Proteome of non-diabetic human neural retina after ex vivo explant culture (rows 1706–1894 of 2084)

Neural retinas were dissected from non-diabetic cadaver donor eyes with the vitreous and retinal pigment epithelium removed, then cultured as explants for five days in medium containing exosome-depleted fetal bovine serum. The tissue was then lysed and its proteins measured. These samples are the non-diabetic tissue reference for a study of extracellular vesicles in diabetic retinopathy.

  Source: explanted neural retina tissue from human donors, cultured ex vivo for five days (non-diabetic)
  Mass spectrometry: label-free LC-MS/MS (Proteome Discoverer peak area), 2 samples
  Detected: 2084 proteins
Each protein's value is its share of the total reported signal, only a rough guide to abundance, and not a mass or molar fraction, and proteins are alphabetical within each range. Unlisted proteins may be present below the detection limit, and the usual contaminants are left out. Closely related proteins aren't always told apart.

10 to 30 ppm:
gene,description
AASDHPPT,L-aminoadipate-semialdehyde dehydrogenase-phosphopantetheinyl transferase
ABCA4,Retinal-specific phospholipid-transporting ATPase ABCA4
ACAD9,"Acyl-CoA dehydrogenase family member 9, mitochondrial"
ACOX1,Peroxisomal acyl-coenzyme A oxidase 1
ADSL,Adenylosuccinate lyase
ADSS1,Adenylosuccinate synthetase isozyme 1
ARL2,ADP-ribosylation factor-like protein 2
ATP6AP1,V-type proton ATPase subunit S1
BUB3,Mitotic checkpoint protein BUB3
C14orf159,"UPF0317 protein C14orf159, mitochondrial"
CALD1,Caldesmon
CARS,"Cysteine--tRNA ligase, cytoplasmic"
CELF1,CUGBP Elav-like family member 1
CMBL,Carboxymethylenebutenolidase homolog
CNGA1,Cyclic nucleotide-gated channel alpha-1
CPLX3,Complexin-3
CSNK2A2,Casein kinase II subunit alpha'
CUL4A,Cullin-4A
CUL4B,"Cullin 4B, isoform CRA_e"
CYB5A,Cytochrome b5
CZIB,CXXC motif containing zinc binding protein
DBNL,Drebrin-like protein
DMXL2,DmX-like protein 2
DNPH1,5-hydroxymethyl-dUMP N-hydrolase
DUT,"Deoxyuridine 5'-triphosphate nucleotidohydrolase, mitochondrial"
DYNC1I2,Cytoplasmic dynein 1 intermediate chain 2
EIF1B,Eukaryotic translation initiation factor 1b
EIF2C1,"Eukaryotic translation initiation factor 2C, 1"
EIF3E,Eukaryotic translation initiation factor 3 subunit E
EMC2,ER membrane protein complex subunit 2
EMD,Emerin
EML1,Echinoderm microtubule-associated protein-like 1
EPDR1,Mammalian ependymin-related protein 1
EPS15L1,Epidermal growth factor receptor substrate 15-like 1
ETF1,Eukaryotic peptide chain release factor subunit 1
FAH,Fumarylacetoacetase
FAM98A,Protein FAM98A
FERMT2,Fermitin family homolog 2
GAD2,Glutamate decarboxylase 2
GALM,Galactose mutarotase
GCLM,Glutamate--cysteine ligase regulatory subunit
GFM1,"Elongation factor G, mitochondrial"
GMPPB,Mannose-1-phosphate guanylyltransferase catalytic subunit beta
GMPR2,GMP reductase
GNL1,Guanine nucleotide-binding protein-like 1
GRB2,Growth factor receptor-bound protein 2
GRPEL1,"GrpE protein homolog 1, mitochondrial"
HECTD1,E3 ubiquitin-protein ligase HECTD1
HEXB,Beta-hexosaminidase subunit beta
HMGCL,"Hydroxymethylglutaryl-CoA lyase, mitochondrial"
HNMT,Histamine N-methyltransferase
HSD17B2,17-beta-hydroxysteroid dehydrogenase type 2
HSPB8,Heat shock protein beta-8
IQSEC1,IQ motif and SEC7 domain-containing protein 1
KIAA0513,Uncharacterized protein KIAA0513
KIAA1217,Sickle tail protein homolog
KIF1A,Kinesin-like protein KIF1A
LAMA4,Laminin subunit alpha-4
LAMP5,Lysosome-associated membrane glycoprotein 5
LANCL2,LanC-like protein 2
LSM4,U6 snRNA-associated Sm-like protein LSm4
LSM7,U6 snRNA-associated Sm-like protein LSm7
LYN,Tyrosine-protein kinase Lyn
MANF,Mesencephalic astrocyte-derived neurotrophic factor
MAT2B,Methionine adenosyltransferase 2 subunit beta
MBLL,"Muscleblind-like 2 (Drosophila), isoform CRA_b"
MESD,LRP chaperone MESD
MOXD1,DBH-like monooxygenase protein 1
MTAP,S-methyl-5'-thioadenosine phosphorylase
NCKAP1,Nck-associated protein 1
NFS1,Cysteine desulfurase
NT5E,5'-nucleotidase
NUCB2,Nucleobindin-2
NUP133,Nuclear pore complex protein Nup133
OGA,Protein O-GlcNAcase
OMG,Oligodendrocyte-myelin glycoprotein
PEX19,Peroxisomal biogenesis factor 19
PHC2,Polyhomeotic-like protein 2
PIP4P1,"Type 1 phosphatidylinositol 4,5-bisphosphate 4-phosphatase"
PITHD1,PITH domain-containing protein 1
PLCD4,"1-phosphatidylinositol 4,5-bisphosphate phosphodiesterase delta-4"
PODXL,Podocalyxin
POR,NADPH--cytochrome P450 reductase
PPIL1,Peptidyl-prolyl cis-trans isomerase-like 1
PPP1R8,Nuclear inhibitor of protein phosphatase 1
PPP3R1,Calcineurin subunit B type 1
PPP5C,Serine/threonine-protein phosphatase
PREPL,Prolyl endopeptidase-like
PRMT5,Protein arginine N-methyltransferase 5
PROM1,Prominin-1
PTPN11,Tyrosine-protein phosphatase non-receptor type 11
RANBP6,Ran-binding protein 6
RHOT2,Mitochondrial Rho GTPase 2
SEC13,Protein SEC13 homolog
SF3A1,Splicing factor 3A subunit 1
SF3B2,Splicing factor 3B subunit 2
SLC25A24,Mitochondrial adenyl nucleotide antiporter SLC25A24
SLC27A6,Long-chain fatty acid transport protein 6
SMARCA5,SWI/SNF-related matrix-associated actin-dependent regulator of chromatin subfamily A member 5
SMC3,Structural maintenance of chromosomes protein 3
SMU1,WD40 repeat-containing protein SMU1
SNX6,Sorting nexin-6
STOM,Stomatin
STX7,Syntaxin-7
SUN2,SUN domain-containing protein 2
SYNJ1,Synaptojanin-1
TGFBI,Transforming growth factor-beta-induced protein ig-h3
TIMM44,Mitochondrial import inner membrane translocase subunit TIM44
TJP2,Tight junction protein 2
TWF2,Twinfilin-2
VSX2,Visual system homeobox 2
WDR37,WD repeat-containing protein 37
YES1,Tyrosine-protein kinase Yes

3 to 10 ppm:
gene,protein
ABI1,Abl interactor 1
ABLIM1,Actin-binding LIM protein 1
AGFG1,Arf-GAP domain and FG repeat-containing protein 1
APLP2,Amyloid beta precursor like protein 2
ARFGEF1,Brefeldin A-inhibited guanine nucleotide-exchange protein 1
B2M,Beta-2-microglobulin
BLMH,Bleomycin hydrolase
CACNA2D2,Voltage-dependent calcium channel subunit alpha-2/delta-2
CBX1,Chromobox protein homolog 1
CDC42EP4,Cdc42 effector protein 4
CDK16,Cyclin-dependent kinase 16
CDK4,Cyclin-dependent kinase 4
CHORDC1,Cysteine and histidine-rich domain-containing protein 1
COPS3,COP9 signalosome complex subunit 3
COPS5,COP9 signalosome complex subunit 5
CPT2,"Carnitine O-palmitoyltransferase 2, mitochondrial"
CROCC,Rootletin
CSDE1,Cold shock domain-containing protein E1
CTCF,Transcriptional repressor CTCF
CTTN,Src substrate cortactin
DFFA,DNA fragmentation factor subunit alpha
DNAJA4,DnaJ homolog subfamily A member 4
DNAJB4,DnaJ homolog subfamily B member 4
DNAJC6,Putative tyrosine-protein phosphatase auxilin
EFHD2,EF-hand domain-containing protein D2
EIF1,Eukaryotic translation initiation factor 1
EIF2S2,Eukaryotic translation initiation factor 2 subunit 2
EMC1,ER membrane protein complex subunit 1
EPM2AIP1,EPM2A-interacting protein 1
ERAP1,Endoplasmic reticulum aminopeptidase 1
FYN,Tyrosine-protein kinase Fyn
GALK1,Galactokinase
GLYR1,Putative oxidoreductase GLYR1
GNB5,Guanine nucleotide-binding protein subunit beta-5
GPHN,Gephyrin
HEPACAM,Hepatic and glial cell adhesion molecule
HSDL2,Hydroxysteroid dehydrogenase-like protein 2
HTRA1,Serine protease HTRA1
HTRA2,"Serine protease HTRA2, mitochondrial"
LAMP1,Lysosome-associated membrane glycoprotein 1
LAMTOR1,Ragulator complex protein LAMTOR1
MAPK10,Mitogen-activated protein kinase 10
MBOAT7,Membrane-bound acylglycerophosphatidylinositol O-acyltransferase MBOAT7
MKKS,Alternative protein MKKS
MLEC,Malectin
MLLT4,Afadin
MVP,Major vault protein
MYLK,"Myosin light chain kinase, smooth muscle"
NOMO1,BOS complex subunit NOMO1
NOP10,H/ACA ribonucleoprotein complex subunit 3
PCCB,"Propionyl-CoA carboxylase beta chain, mitochondrial"
PEX14,Peroxisomal membrane protein PEX14
PFDN6,Prefoldin subunit 6
PRRC1,Protein PRRC1
QNG1,Queuosine 5'-phosphate N-glycosylase/hydrolase
RAB3GAP2,Rab3 GTPase-activating protein non-catalytic subunit
RBBP9,Serine hydrolase RBBP9
RHOT1,Mitochondrial Rho GTPase
RSF1,Remodeling and spacing factor 1
SERBP1,SERPINE1 mRNA-binding protein 1
SF3A3,Splicing factor 3A subunit 3
SH3GLB2,Endophilin-B2
SNX5,Sorting nexin-5
SUCLG2,Succinyl-CoA ligase
TFRC,Transferrin receptor protein 1
TMEM43,Transmembrane protein 43
TOP1,DNA topoisomerase 1
TRIM2,Tripartite motif-containing protein 2
TSNAX,Translin-associated protein X
TWF1,Twinfilin-1
TXNRD2,"Thioredoxin reductase 2, mitochondrial"
UBR4,E3 ubiquitin-protein ligase UBR4
UBTF,Nucleolar transcription factor 1
UFL1,E3 UFM1-protein ligase 1
UPF1,Regulator of nonsense transcripts 1
VPS26A,Vacuolar protein sorting-associated protein 26A